Title: SAUSA300_2264 Phosphosugar-binding transcriptional regulator, RpiR family, Staphylococcus aureus

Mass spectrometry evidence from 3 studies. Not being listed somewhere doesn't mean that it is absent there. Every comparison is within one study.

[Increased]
  16 h vs 3 h of growth, in cells of Staphylococcus aureus USA300 LAC grown in TSB: 1.7-fold (n=4)

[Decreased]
  500 µM 2,2-dipyridyl (6 h) vs untreated, in Staphylococcus aureus USA300 LAC wild-type cells grown in TSB: 2.3-fold (n=3)
  6 µM L15 (5 h) vs DMSO, in Staphylococcus aureus USA300 Lac (JE2) cells: 1.6-fold (n=4)